# Female versus male strobili of Douglas fir (Pseudotsuga menziesii) (rows 1–305 of 1831)

Strobili are the young reproductive cones of conifers. Female strobili bear ovules and become seed cones, while male strobili produce pollen. Both were collected from Douglas fir in April while still immature, and their total proteins were compared by label-free shotgun proteomics.

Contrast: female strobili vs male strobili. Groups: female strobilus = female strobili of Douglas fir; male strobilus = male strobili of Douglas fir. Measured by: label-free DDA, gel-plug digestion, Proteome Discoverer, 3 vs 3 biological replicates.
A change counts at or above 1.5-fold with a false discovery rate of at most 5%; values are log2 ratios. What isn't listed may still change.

Of 3153 proteins tested, 895 were higher and 936 lower in “female strobilus” than in “male strobilus”.

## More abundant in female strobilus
* PSME_00048997-RA flavonol synthase/flavanone 3-hydroxylase: +8.2, q=4e-06
* PSME_00055105-RA major allergen Pru ar 1: +7.6, q=5e-06
* PSME_00055816-RA: +7.3, q=1e-06
* PSME_00037004-RA leucoanthocyanidin dioxygenase: +6.4, q=6e-06
* PSME_00014570-RA protein HOTHEAD-like isoform X2: +6.2, q=4e-06
* PSME_00018410-RA Flavonol synthase: +6.0, q=2e-06
* PSME_00009289-RA protochlorophyllide reductase: +6.0, q=5e-06
* PSME_00001221-RA alcohol dehydrogenase-like 4-like: +5.9, q=3e-05
* PSME_00046128-RA anthocyanidin reductase: +5.8, q=2e-07
* PSME_00017665-RA serine--glyoxylate aminotransferase: +5.6, q=1e-05
* PSME_00042678-RA dehydration-responsive protein RD22-like: +5.4, q=3e-06
* PSME_00029074-RA probable linoleate 9S-lipoxygenase 5 isoform X1: +5.3, q=2e-06
* PSME_00046317-RA Uncharacterized protein isoform 1: +5.3, q=3e-06
* PSME_00002410-RA 4-hydroxy-3-methylbut-2-enyl diphosphate reductase, chloroplastic-like: +5.2, q=2e-06
* PSME_00023871-RA GDSL esterase/lipase At5g03610: +5.2, q=0.003
* PSME_00013763-RA chalcone synthase 1: +5.2, q=3e-06
* PSME_00046203-RA linoleate 9S-lipoxygenase 5, chloroplastic-like isoform X2: +5.1, q=2e-06
* PSME_00050431-RA leucoanthocyanidin dioxygenase: +5.0, q=6e-06
* PSME_00005166-RA laccase-12: +4.9, q=5e-06
* PSME_00055516-RA Flavonoid 3'-hydroxylase isoform 2: +4.7, q=4e-06
* PSME_00033547-RA flavonoid 3',5'-methyltransferase-like: +4.6, q=2e-07
* PSME_00015903-RA eukaryotic translation initiation factor 4G: +4.6, q=5e-06
* PSME_00033517-RA probable carotenoid cleavage dioxygenase 4, chloroplastic: +4.6, q=0.001
* PSME_00031543-RA 40S ribosomal protein S2-2-like: +4.6, q=6e-05
* PSME_00020186-RA photosystem I P700 chlorophyll A apoprotein A2: +4.5, q=9e-05
* PSME_00037936-RA BAG family molecular chaperone regulator 7-like: +4.5, q=8e-06
* PSME_00056615-RA arogenate dehydratase/prephenate dehydratase 6, chloroplastic-like: +4.4, q=7e-06
* PSME_00002098-RA DNA (cytosine-5)-methyltransferase 1-like isoform X1: +4.4, q=2e-05
* PSME_00026033-RA glyceraldehyde-3-phosphate dehydrogenase B, chloroplastic: +4.3, q=0.0003
* PSME_00049807-RA photosystem I reaction center subunit N, chloroplastic-like: +4.2, q=0.001
* PSME_00037845-RA leucoanthocyanidin dioxygenase: +4.2, q=6e-05
* PSME_00051095-RA UDP-glucosyl transferase 73C3: +4.2, q=6e-05
* PSME_00033805-RA cyanidin-3-O-glucoside 2-O-glucuronosyltransferase: +4.2, q=9e-06
* PSME_00039344-RA UDP-glycosyltransferase 85A2-like: +4.2, q=7e-06
* PSME_00000589-RA nuclear-pore anchor isoform X2: +4.1, q=3e-06
* PSME_00030103-RA naringenin,2-oxoglutarate 3-dioxygenase-like: +4.1, q=5e-06
* PSME_00056369-RA 50S ribosomal protein L6, chloroplastic-like: +4.1, q=0.0003
* PSME_00016514-RA DNA replication licensing factor MCM5: +4.1, q=3e-05
* PSME_00009433-RA histone H2B: +4.0, q=0.0001
* PSME_00011086-RA 60S ribosomal protein L7a: +4.0, q=1e-05
* PSME_00018823-RA ribulose-1,5-bisphosphate carboxylase/oxygenase large subunit (chloroplast): +4.0, q=7e-06
* PSME_00000472-RA 3-ketoacyl-acyl carrier protein synthase I: +3.9, q=2e-05
* PSME_00010578-RA clustered mitochondria protein homolog isoform X1: +3.9, q=7e-05
* PSME_00000094-RA DNA replication licensing factor MCM2: +3.9, q=4e-06
* PSME_00018769-RA ribulose 1,5-bisphosphate carboxylase/oxygenase large subunit: +3.9, q=3e-06
* PSME_00005856-RA 60S ribosomal protein L8: +3.9, q=5e-06
* PSME_00023723-RA 1-deoxy-D-xylulose 5-phosphate reductoisomerase, chloroplastic: +3.9, q=3e-06
* PSME_00019862-RA vesicle-associated protein 4-1: +3.9, q=0.006
* PSME_00020498-RA phospho-2-dehydro-3-deoxyheptonate aldolase 1, chloroplastic-like: +3.8, q=2e-06
* PSME_00036920-RA nucleolar protein 56-like: +3.8, q=0.0002
* PSME_00046026-RA laccase-7-like: +3.8, q=9e-06
* PSME_00002733-RA linoleate 9S-lipoxygenase 6-like: +3.8, q=0.0003
* PSME_00042705-RA Flavonol synthase: +3.8, q=7e-05
* PSME_00037003-RA leucoanthocyanidin dioxygenase: +3.8, q=2e-05
* PSME_00023714-RA knob-associated histidine-rich protein-like: +3.8, q=2e-05
* PSME_00013602-RA probable chalcone--flavonone isomerase 3: +3.8, q=3e-06
* PSME_00033245-RA dihydroflavonol-4-reductase: +3.8, q=1e-06
* PSME_00018788-RA protochlorophyllide reductase: +3.8, q=3e-05
* PSME_00001780-RA high mobility group B protein 1-like: +3.8, q=3e-05
* PSME_00002373-RA transcription elongation factor A protein 1-like: +3.7, q=0.0003
* PSME_00031628-RA 60S ribosomal protein L6-like: +3.7, q=0.0003
* PSME_00003758-RA ribulose 1,5-bisphosphate carboxylase/oxygenase large subunit (chloroplast): +3.7, q=5e-06
* PSME_00027664-RA fructose-1,6-bisphosphatase, chloroplastic: +3.7, q=2e-05
* PSME_00028690-RA probable serine/threonine-protein kinase At4g35230: +3.7, q=2e-05
* PSME_00035579-RA probable linoleate 9S-lipoxygenase 5: +3.7, q=8e-05
* PSME_00021228-RA anthocyanidin reductase: +3.6, q=5e-06
* PSME_00005438-RA 60S ribosomal protein L17-2: +3.6, q=1e-05
* PSME_00003425-RA naringenin,2-oxoglutarate 3-dioxygenase-like: +3.6, q=1e-06
* PSME_00002021-RA serine carboxypeptidase-like 45: +3.6, q=0.0008
* PSME_00035259-RA short-chain dehydrogenase reductase 2a-like: +3.5, q=0.0004
* PSME_00028627-RA probable xyloglucan endotransglucosylase/hydrolase protein B: +3.5, q=3e-05
* PSME_00025526-RA alcohol dehydrogenase-like 4: +3.5, q=4e-06
* PSME_00015054-RA ATP-dependent zinc metalloprotease FTSH, chloroplastic: +3.5, q=3e-05
* PSME_00004761-RA salicylate carboxymethyltransferase: +3.5, q=3e-05
* PSME_00048726-RA ABC transporter F family member 5: +3.5, q=0.0002
* PSME_00042641-RA fructose-bisphosphate aldolase 1, chloroplastic-like: +3.5, q=3e-05

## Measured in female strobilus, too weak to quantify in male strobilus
* PSME_00009546-RA probable 1-deoxy-D-xylulose-5-phosphate synthase 2, chloroplastic: 3/3 replicates
* PSME_00016249-RA thiamine thiazole synthase 2, chloroplastic-like: 3/3 replicates
* PSME_00007989-RA early light-induced protein 1, chloroplastic: 3/3 replicates
* PSME_00001106-RA subtilisin-like protease: 3/3 replicates
* PSME_00023803-RA acetyl-CoA carboxylase 1-like: 3/3 replicates
* PSME_00041404-RA shikimate O-hydroxycinnamoyltransferase-like: 3/3 replicates
* PSME_00012645-RA magnesium-chelatase subunit ChlI, chloroplastic: 3/3 replicates
* PSME_00012845-RA 60S ribosomal protein L7a: 3/3 replicates
* PSME_00032632-RA Elongation factor Ts: 3/3 replicates
* PSME_00026337-RA protein IQ-DOMAIN 31-like: 3/3 replicates
* PSME_00038053-RA magnesium-chelatase subunit ChlH, chloroplastic-like: 3/3 replicates
* PSME_00057169-RA glyceraldehyde-3-phosphate dehydrogenase B: 3/3 replicates
* PSME_00049901-RA shikimate O-hydroxycinnamoyltransferase-like: 3/3 replicates
* PSME_00014451-RA protein argonaute 2-like: 3/3 replicates
* PSME_00048518-RA protein disulfide isomerase-like 1-6 isoform X7: 3/3 replicates
* PSME_00042690-RA calcium sensing receptor, chloroplastic: 3/3 replicates
* PSME_00052565-RA dehydrin Rab18-like: 3/3 replicates
* PSME_00031278-RA isoflavone reductase-like protein: 3/3 replicates
* PSME_00052223-RA expansin-A10: 3/3 replicates
* PSME_00014377-RA glutathione-s-transferase theta, gst, putative: 3/3 replicates
* PSME_00006615-RA DNA replication licensing factor MCM7-like isoform X2: 3/3 replicates
* PSME_00046418-RA Zinc-binding dehydrogenase family protein isoform 1: 3/3 replicates
* PSME_00027427-RA protein MATERNALLY EXPRESSED GENE 5-like: 3/3 replicates
* PSME_00022275-RA 2-oxoglutarate (2OG) and Fe(II)-dependent oxygenase superfamily protei: 3/3 replicates
* PSME_00002286-RA tricyclene synthase EBOS, chloroplastic-like: 3/3 replicates
* PSME_00021747-RA Defensin MtDef4.4: 3/3 replicates
* PSME_00046546-RA geranylgeranyl diphosphate reductase, chloroplastic: 3/3 replicates
* PSME_00035173-RA protein TIC 62, chloroplastic: 3/3 replicates
* PSME_00055723-RA 50S ribosomal protein L31, chloroplastic: 3/3 replicates
* PSME_00001517-RA glycoside hydrolase family 1 protein: 3/3 replicates
* PSME_00028787-RA Rieske (2Fe-2S) domain-containing protein: 3/3 replicates
* PSME_00009912-RA leucoanthocyanidin dioxygenase: 3/3 replicates
* PSME_00024935-RA citrin precursor: 3/3 replicates
* PSME_00050657-RA 2-oxoacid-dependent dioxygenase: 3/3 replicates
* PSME_00039391-RA lipase-like PAD4: 3/3 replicates
* PSME_00053760-RA thebaine 6-O-demethylase: 3/3 replicates
* PSME_00048830-RA 30S ribosomal protein S13, chloroplastic-like: 3/3 replicates
* PSME_00045898-RA BAH and coiled-coil domain-containing protein 1-like: 3/3 replicates
* PSME_00035511-RA phytochrome B: 3/3 replicates
* PSME_00014522-RA glutathione S-transferase U17-like isoform X2: 3/3 replicates
* PSME_00050927-RA pathogenesis-related protein bet V I family protein: 3/3 replicates
* PSME_00030537-RA UPF0051 protein ABCI8, chloroplastic: 3/3 replicates
* PSME_00027513-RA phosphoenolpyruvate carboxylase: 3/3 replicates
* PSME_00035160-RA 4-coumarate--CoA ligase-like 7: 3/3 replicates
* PSME_00001518-RA beta-glucosidase 24-like: 3/3 replicates
* PSME_00008674-RA 50S ribosomal protein L27, chloroplastic: 3/3 replicates
* PSME_00006759-RA short-chain dehydrogenase reductase 2a: 3/3 replicates
* PSME_00040596-RA protein LIGHT-DEPENDENT SHORT HYPOCOTYLS 4: 3/3 replicates
* PSME_00008057-RA zeta-carotene desaturase, chloroplastic/chromoplastic: 3/3 replicates
* PSME_00006851-RA probable linoleate 9S-lipoxygenase 5 isoform X1: 3/3 replicates
* PSME_00054126-RA (-)-germacrene D synthase-like: 3/3 replicates
* PSME_00029411-RA subtilisin-like protease SBT3.5: 3/3 replicates
* PSME_00023683-RA importin subunit beta-1: 3/3 replicates
* PSME_00021832-RA casein kinase I isoform delta-like isoform X1: 3/3 replicates
* PSME_00036627-RA transcription elongation factor s-II, putative: 3/3 replicates
* PSME_00043986-RA Uncharacterized protein TCM_046763: 3/3 replicates
* PSME_00041450-RA UDP-glycosyltransferase 74F2-like: 3/3 replicates
* PSME_00007730-RA protein atypical group: 3/3 replicates
* PSME_00002749-RA zinc-finger homeodomain protein 4-like: 3/3 replicates
* PSME_00009186-RA structural maintenance of chromosomes protein 2-1: 3/3 replicates
* PSME_00020691-RA translation factor GUF1 homolog, chloroplastic: 3/3 replicates
* PSME_00014467-RA protein CYPRO4: 3/3 replicates
* PSME_00011131-RA acetolactate synthase 3, chloroplastic: 3/3 replicates
* PSME_00041704-RA UDP-glycosyltransferase 74E1: 3/3 replicates
* PSME_00049782-RA protein STABILIZED1: 3/3 replicates
* PSME_00054060-RA uninformative: 3/3 replicates
* PSME_00042893-RA isoflavone reductase-like protein: 3/3 replicates
* PSME_00028795-RA Zinc finger protein, putative: 3/3 replicates
* PSME_00008403-RA ABC transporter B family member 19: 3/3 replicates
* PSME_00006022-RA uncharacterized methyltransferase At2g41040, chloroplastic: 3/3 replicates
* PSME_00056987-RA G1-like protein: 3/3 replicates
* PSME_00005755-RA epidermis-specific secreted glycoprotein EP1: 3/3 replicates
* PSME_00044099-RA RNA-binding protein PNO1: 3/3 replicates
* PSME_00020560-RA flowering time control protein FCA isoform X4: 3/3 replicates
* PSME_00035440-RA ubiquitin-like modifier-activating enzyme 5 isoform X1: 3/3 replicates
* PSME_00004225-RA probable pre-mRNA-splicing factor ATP-dependent RNA helicase: 3/3 replicates

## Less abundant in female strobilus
* PSME_00009970-RA vignain-like: -11.9, q=2e-05
* PSME_00021895-RA serine carboxypeptidase-like 40 isoform X1: -8.5, q=6e-08
* PSME_00004342-RA 11-beta-hydroxysteroid dehydrogenase 1B: -7.9, q=5e-06
* PSME_00034791-RA alpha/beta hydrolase family protein: -7.8, q=8e-09
* PSME_00009971-RA Maternal effect embryo arrest 18: -7.8, q=5e-08
* PSME_00024734-RA UDP-arabinopyranose mutase 1: -7.7, q=2e-06
* PSME_00004131-RA pentatricopeptide repeat-containing protein At1g02060, chloroplastic: -7.6, q=8e-06
* PSME_00007237-RA embryonic protein DC-8: -7.5, q=2e-06
* PSME_00023147-RA beta-D-xylosidase 1-like: -6.6, q=4e-05
* PSME_00000673-RA beta-galactosidase 8: -6.5, q=2e-06
* PSME_00043094-RA galactose oxidase-like: -6.3, q=6e-06
* PSME_00003773-RA malate synthase, glyoxysomal: -6.1, q=0.0004
* PSME_00046521-RA ribonuclease 1-like: -6.0, q=0.0008
* PSME_00028954-RA universal stress protein A-like protein-like: -5.9, q=6e-06
* PSME_00019416-RA cyprosin: -5.8, q=3e-07
* PSME_00022645-RA probable polygalacturonase: -5.8, q=3e-06
* PSME_00022570-RA 4-coumarate--CoA ligase-like 1: -5.7, q=1e-06
* PSME_00000556-RA aldehyde dehydrogenase family protein: -5.6, q=6e-05
* PSME_00025045-RA subtilisin-like protease isoform X2: -5.6, q=5e-05
* PSME_00021898-RA beta-D-xylosidase 4-like: -5.5, q=2e-05
* PSME_00003123-RA glucose and ribitol dehydrogenase homolog 1-like precursor: -5.5, q=3e-05
* PSME_00019361-RA oleosin 1: -5.4, q=4e-06
* PSME_00055390-RA plastocyanin-like domain protein: -5.2, q=2e-06
* PSME_00039819-RA stress-related protein-like: -5.0, q=3e-06
* PSME_00001916-RA thiol protease aleurain-like: -5.0, q=2e-05
* PSME_00037040-RA protein MOTHER of FT and TF 1: -5.0, q=0.0007
* PSME_00055559-RA 3-oxo-Delta(4,5)-steroid 5-beta-reductase: -5.0, q=3e-05
* PSME_00049260-RA low-temperature-induced 65 kDa protein-like: -5.0, q=4e-06
* PSME_00019626-RA multicopper oxidase LPR2-like: -5.0, q=4e-06
* PSME_00012432-RA LOW QUALITY PROTEIN: late embryogenesis abundant protein D-34: -4.9, q=2e-05
* PSME_00041977-RA homocysteine S-methyltransferase 2: -4.9, q=2e-06
* PSME_00011144-RA putative fructokinase-5 isoform X2: -4.8, q=2e-07
* PSME_00024088-RA strictosidine synthase 3-like: -4.8, q=3e-06
* PSME_00031495-RA isoflavone reductase-like protein: -4.8, q=2e-05
* PSME_00011309-RA putative serine carboxypeptidase-like 23: -4.8, q=2e-05
* PSME_00034021-RA NECAP-like protein CG9132: -4.7, q=5e-05
* PSME_00040985-RA stress-related protein: -4.7, q=5e-06
* PSME_00024381-RA GEM-like protein 5: -4.7, q=1e-05
* PSME_00001915-RA thiol protease aleurain-like: -4.7, q=0.0002
* PSME_00010813-RA patellin-3-like isoform X1: -4.7, q=3e-06
* PSME_00039672-RA stress-related protein-like: -4.6, q=0.0001
* PSME_00036061-RA lactoylglutathione lyase/glyoxalase I family protein: -4.6, q=3e-06
* PSME_00022495-RA heterogeneous nuclear ribonucleoprotein 1-like isoform X1: -4.6, q=0.0007
* PSME_00007937-RA peptidase, putative: -4.6, q=6e-06
* PSME_00045964-RA isoflavone reductase-like protein: -4.6, q=5e-06
* PSME_00000265-RA xylose isomerase: -4.5, q=5e-05
* PSME_00001975-RA catalase isozyme 1-like: -4.4, q=2e-05
* PSME_00013997-RA L-ascorbate oxidase homolog: -4.4, q=0.0003
* PSME_00049805-RA: -4.4, q=2e-05
* PSME_00009571-RA alpha-L-arabinofuranosidase 1: -4.4, q=7e-06
* PSME_00005924-RA peroxidase A2-like: -4.2, q=9e-05
* PSME_00001965-RA Desiccation-related protein PCC13-62: -4.2, q=2e-06
* PSME_00021312-RA serine carboxypeptidase 1: -4.2, q=2e-06
* PSME_00008017-RA poly(rC)-binding protein 1 isoform X1: -4.2, q=5e-05
* PSME_00006661-RA importin subunit alpha-2 isoform X1: -4.2, q=0.0006
* PSME_00053525-RA aspartic proteinase nepenthesin-2-like: -4.1, q=0.0002
* PSME_00001927-RA alanine aminotransferase 2: -4.1, q=3e-06
* PSME_00044522-RA GDSL esterase/lipase At5g62930 isoform X2: -4.0, q=4e-05
* PSME_00050001-RA bilirubin oxidase-like: -4.0, q=5e-06
* PSME_00025089-RA L-ascorbate peroxidase 3, peroxisomal: -4.0, q=2e-05
* PSME_00012746-RA uninformative: -3.9, q=7e-05
* PSME_00006327-RA 3-dehydrosphinganine reductase TSC10A-like: -3.9, q=6e-05
* PSME_00031238-RA alkaline/neutral invertase CINV2: -3.9, q=6e-06
* PSME_00006693-RA putative transferase CAF17 homolog, mitochondrial isoform X1: -3.9, q=3e-05
* PSME_00030252-RA probable enoyl-CoA hydratase, mitochondrial: -3.9, q=0.001
* PSME_00030404-RA metacaspase-9 isoform X2: -3.9, q=0.0001
* PSME_00036991-RA not_annotated: -3.9, q=0.0002
* PSME_00011513-RA polyadenylate-binding protein 2: -3.8, q=0.0002
* PSME_00025641-RA vacuolar protein sorting-associated protein 32 homolog 2-like: -3.8, q=5e-05
* PSME_00044624-RA glutelin type-A 1-like: -3.8, q=3e-05
* PSME_00000557-RA vacuolar-processing enzyme: -3.8, q=2e-05
* PSME_00006933-RA polyadenylate-binding protein RBP47 isoform X2: -3.7, q=6e-06
* PSME_00011670-RA putative clathrin assembly protein At5g35200: -3.7, q=3e-05
* PSME_00026580-RA S-adenosylmethionine synthase 2: -3.7, q=6e-05
* PSME_00000102-RA psbP domain-containing protein 1, chloroplastic isoform X1: -3.7, q=0.0005
* PSME_00024380-RA GEM-like protein 5: -3.7, q=9e-06

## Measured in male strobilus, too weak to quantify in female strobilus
* PSME_00001964-RA Desiccation-related protein PCC13-62: 3/3 replicates
* PSME_00048729-RA probable xyloglucan endotransglucosylase/hydrolase protein 7: 3/3 replicates
* PSME_00043398-RA glucose and ribitol dehydrogenase homolog 1 isoform X1: 3/3 replicates
* PSME_00046308-RA protein HOTHEAD-like isoform X3: 3/3 replicates
* PSME_00019825-RA pectate lyase: 3/3 replicates
* PSME_00038646-RA outer envelope pore protein 16-2, chloroplastic-like isoform X2: 3/3 replicates
* PSME_00034882-RA omega-hydroxypalmitate O-feruloyl transferase-like: 3/3 replicates
* PSME_00031528-RA major allergen Pru ar 1: 3/3 replicates
* PSME_00002690-RA L-ascorbate oxidase homolog: 3/3 replicates
* PSME_00056488-RA subtilisin-like protease-like: 3/3 replicates
* PSME_00012283-RA O-acyltransferase WSD1-like isoform X2: 3/3 replicates
* PSME_00029374-RA subtilisin-like protease SBT5.3: 3/3 replicates
* PSME_00040941-RA endoglucanase 20 isoform X2: 3/3 replicates
* PSME_00012356-RA: 3/3 replicates
* PSME_00026900-RA lysosomal beta glucosidase-like isoform X2: 3/3 replicates
* PSME_00004339-RA 11-beta-hydroxysteroid dehydrogenase 1B: 3/3 replicates
* PSME_00016267-RA 18 kDa seed maturation protein: 3/3 replicates
* PSME_00044127-RA non-specific phospholipase C4 isoform X2: 3/3 replicates
* PSME_00007300-RA transketolase, chloroplastic-like: 3/3 replicates
* PSME_00030188-RA probable ribokinase: 3/3 replicates
* PSME_00006384-RA AMP dependent CoA ligase, putative: 3/3 replicates
* PSME_00052688-RA embryonic protein DC-8-like isoform X1: 3/3 replicates
* PSME_00022545-RA metacaspase-9: 3/3 replicates
* PSME_00008578-RA aldose reductase: 3/3 replicates
* PSME_00043347-RA vicilin-like antimicrobial peptides 2-2: 3/3 replicates
* PSME_00031053-RA polyadenylate-binding protein RBP45 isoform X1: 3/3 replicates
* PSME_00017126-RA polyadenylation and cleavage factor homolog 4: 3/3 replicates
* PSME_00032420-RA pirin-like protein isoform X3: 3/3 replicates
* PSME_00013240-RA NADP-dependent malic enzyme: 3/3 replicates
* PSME_00025994-RA alpha-galactosidase: 3/3 replicates
* PSME_00015353-RA: 3/3 replicates
* PSME_00024738-RA cationic peroxidase 1-like: 3/3 replicates
* PSME_00026854-RA embryonic protein DC-8 isoform X2: 3/3 replicates
* PSME_00011497-RA: 3/3 replicates
* PSME_00049316-RA LOW QUALITY PROTEIN: early nodulin-like protein 2: 3/3 replicates
* PSME_00052811-RA not_annotated: 3/3 replicates
* PSME_00011848-RA probable low-specificity L-threonine aldolase 1 isoform X1: 3/3 replicates
* PSME_00012477-RA dihydroflavonol-4-reductase: 3/3 replicates
* PSME_00025694-RA polygalacturonase: 3/3 replicates
* PSME_00012076-RA 2-alkenal reductase (NADP(+)-dependent): 3/3 replicates
* PSME_00013522-RA probable xyloglucan endotransglucosylase/hydrolase protein 23: 3/3 replicates
* PSME_00006227-RA pectinesterase QRT1: 3/3 replicates
* PSME_00013756-RA beta-galactosidase-like: 3/3 replicates
* PSME_00037344-RA 17.6 kDa class I heat shock protein-like: 3/3 replicates
* PSME_00044249-RA 4-coumarate--CoA ligase-like 10: 3/3 replicates
* PSME_00032993-RA serine carboxypeptidase 24-like isoform X1: 3/3 replicates
* PSME_00015296-RA fasciclin-like arabinogalactan protein 10: 3/3 replicates
* PSME_00034623-RA desiccation-related protein clone PCC6-19-like: 3/3 replicates
* PSME_00020918-RA syntaxin-61-like isoform X4: 3/3 replicates
* PSME_00048785-RA WW domain-containing protein C11B10.08 isoform X3: 3/3 replicates
* PSME_00019402-RA GDSL esterase/lipase EXL3-like: 3/3 replicates
* PSME_00054257-RA dehydrin COR47-like: 3/3 replicates
* PSME_00053481-RA major allergen Pru ar 1: 3/3 replicates
* PSME_00043959-RA Laccase/Diphenol oxidase family protein isoform 1: 3/3 replicates
* PSME_00001282-RA ZCN9 protein: 3/3 replicates
* PSME_00034295-RA not_annotated: 3/3 replicates
* PSME_00005192-RA ATP binding protein, putative: 3/3 replicates
* PSME_00020111-RA Ubiquitin-conjugating enzyme 36 isoform 2: 3/3 replicates
* PSME_00032253-RA soluble inorganic pyrophosphatase 1 isoform X1: 3/3 replicates
* PSME_00056016-RA shikimate O-hydroxycinnamoyltransferase: 3/3 replicates
* PSME_00002769-RA 5-methyltetrahydropteroyltriglutamate--homocysteine methyltransferase 1-like: 3/3 replicates
* PSME_00004319-RA probable phenylalanine--tRNA ligase beta subunit: 3/3 replicates
* PSME_00007695-RA phospho-2-dehydro-3-deoxyheptonate aldolase 2, chloroplastic: 3/3 replicates
* PSME_00036372-RA Senescence/dehydration-associated protein-like protein: 3/3 replicates
* PSME_00043823-RA mavicyanin-like: 3/3 replicates
* PSME_00018806-RA probable linoleate 9S-lipoxygenase 5 isoform X1: 3/3 replicates
* PSME_00005311-RA serine carboxypeptidase-like 40: 3/3 replicates
* PSME_00056122-RA aspartic proteinase nepenthesin-2-like: 3/3 replicates
* PSME_00026727-RA peroxidase 36-like: 3/3 replicates
* PSME_00030735-RA probable xyloglucan endotransglucosylase/hydrolase protein 25 isoform X2: 3/3 replicates
* PSME_00048660-RA 12-oxophytodienoate reductase 7: 3/3 replicates
* PSME_00018706-RA IST1-like protein: 3/3 replicates
* PSME_00022532-RA not_annotated: 3/3 replicates
* PSME_00013055-RA late embryogenesis abundant D-like protein: 3/3 replicates
* PSME_00018174-RA not_annotated: 3/3 replicates
* PSME_00011723-RA protein trichome birefringence-like 2: 3/3 replicates
* PSME_00026747-RA Sucrose phosphate synthase 3F isoform 5: 3/3 replicates

Female strobili are richer in flavonoid and anthocyanin enzymes, including chalcone synthase, flavonol synthase, leucoanthocyanidin dioxygenase and anthocyanidin reductase. They also carry more chlorophyll-synthesis enzymes such as magnesium chelatase and protochlorophyllide reductase, which fits pigmented, partly green cone scales. Male strobili have more cell-wall-modifying enzymes (polygalacturonase, pectate lyase, beta-galactosidase, beta-xylosidases), proteases and oleosin, as expected for developing pollen.